Homo sapiens CNMD, Leukocyte cell-derived chemotaxin 1

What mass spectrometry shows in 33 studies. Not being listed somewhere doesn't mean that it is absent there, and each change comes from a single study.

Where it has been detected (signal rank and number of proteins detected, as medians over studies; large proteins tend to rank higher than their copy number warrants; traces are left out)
• inner annulus fibrosus | #48 of 970 (1 study)
• outer annulus fibrosus | #82 of 1500 (1 study)
• NP/inner annulus fibrosus | #71 of 990 (1 study)
• intervertebral disc | #78 of 750 (2 studies, 30 to 120)
• nucleus pulposus | #96 of 830 (1 study)
• articular cartilage deep zone | #50 of 99 (1 study)
• articular chondrocytes | #480 of 7200 (1 study)
• vitreous humor | #150 of 560 (3 studies, 62 to 380)
• articular cartilage | #160 of 560 (2 studies, 120 to 190)
• annulus fibrosus | #67 of 100 (1 study)
• epiretinal membrane | #390 of 1200 (1 study)
• Ewing sarcoma cells | #1100 of 7300 (1 study)
• cartilage | #410 of 620 (1 study)
• intervertebral disc (Homo sapiens with Mycobacterium tuberculosis) | #640 of 1400 (1 study)
• midbrain organoids | #2200 of 6300 (1 study)
• embryonic stem cells | #2800 of 8100 (2 studies)
• cartilage chondrocytes | #1800 of 3100 (1 study)
• intermediate monocytes | #2100 of 4100 (1 study)
• NCI-H660 cells | #3500 of 9500 (1 study)
• LP-1 cells | #3300 of 8100 (1 study)
• OPM-2 cells | #3900 of 8100 (1 study)
• foreskin fibroblasts | #5100 of 9000 (1 study)
• 2-cell embryo | #4300 of 6100 (1 study)
• induced pluripotent stem cells | #5000 of 7800 (8 studies, middle half 3900 to 5200)
• embryoid bodies | #4900 of 7200 (1 study)

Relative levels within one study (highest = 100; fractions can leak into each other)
• induced pluripotent stem cells 100, embryoid bodies 27, foreskin fibroblasts 11
• embryonic stem cells 100, foreskin fibroblasts 38, embryoid bodies 36
• embryonic stem cells 100, embryoid bodies 38, foreskin fibroblasts 32
• CCRF-SB cells 100, TALL-104 cells 73, Kasumi-10 cells 68, MHH-CALL-4 cells 53, down to SEM cells 22

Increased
• human induced pluripotent stem cells 201B7 vs human dermal fibroblasts HDF1388 in culture; iPSC 201B7 vs parental dermal fibroblasts: quantified only in iPSC (n=3)
• human MM.1S multiple myeloma cells; E14 (1 µM, 18 h) vs DMSO: 1.9× (n=4)

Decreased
• embryoid bodies differentiated from human hi12 iPSCs vs human hi12 induced pluripotent stem cells; embryoid bodies vs iPSCs: 3.8× (n=3)
• embryoid bodies differentiated from human H9 embryonic stem cells vs human H9 embryonic stem cells; embryoid body differentiation vs undifferentiated stem cells: 2.8× (n=3)
• embryoid bodies differentiated from human HS980 embryonic stem cells vs human HS980 embryonic stem cells; embryoid body differentiation vs undifferentiated stem cells: 2.6× (n=3)
• induced hepatocytes differentiated from human iPSCs in culture vs human induced pluripotent stem cells; induced hepatocytes vs iPSCs, both control: quantified only in iPSC control (n=5)
• human hiPSC-derived Ngn2-induced neurons vs human hiPSCs; Ngn2-induced neurons (18 days) vs hiPSCs: quantified only in hiPSC (n=2)
• human iPSC-derived cells carrying doxycycline-inducible NGN2, cultured feeder-free; day 7 of neuronal induction vs undifferentiated iPSCs: quantified only in iPSC (n=3)
• human iPSC-derived cells carrying doxycycline-inducible NGN2, cultured feeder-free; day 14 of neuronal induction vs undifferentiated iPSCs: quantified only in iPSC (n=3)
• human iPSC-derived endothelial cells vs human induced pluripotent stem cells; iPSC-derived endothelial cells (day 21) vs undifferentiated iPSCs: quantified only in iPSC (n=3)
• human KOLF2.1J iPSCs differentiated into neurons in culture; day 7 of neuronal differentiation vs undifferentiated iPSCs: 1.8× (n=5)
• human NGN3-inducible iPSC-derived neurons (NGN3m line) differentiated in culture; day 1 vs day 0 of doxycycline-induced NGN3 differentiation: quantified only in Day 0 (n=3)
• human NGN3-inducible iPSC-derived neurons (NGN3m line) differentiated in culture; day 3 vs day 0 of doxycycline-induced NGN3 differentiation: quantified only in Day 0 (n=3)
• human NGN3-inducible iPSC-derived neurons (NGN3m line) differentiated in culture; day 5 vs day 0 of doxycycline-induced NGN3 differentiation: quantified only in Day 0 (n=3)
• human induced pluripotent stem cell-derived retinal pigment epithelium monolayers; 12 h after enzymatic dissociation vs undissociated monolayer: 3.3× (n=3)
• human induced pluripotent stem cell-derived retinal pigment epithelium monolayers; 48 h after enzymatic dissociation vs undissociated monolayer: 3.2× (n=3)

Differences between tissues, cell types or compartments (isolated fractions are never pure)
• Homo sapiens; fibroblasts vs iPSCs: 8.9× lower (n=3)
• Homo sapiens; foreskin fibroblasts vs H9 embryonic stem cells: 2.6× lower (n=3)
• Homo sapiens; foreskin fibroblasts vs HS980 embryonic stem cells: 3.2× lower (n=3)
• Homo sapiens; HT-29 cells vs iPSCs: 3.4× lower (n=3)
• Homo sapiens; RKO cells vs iPSCs: 7.8× lower (n=3)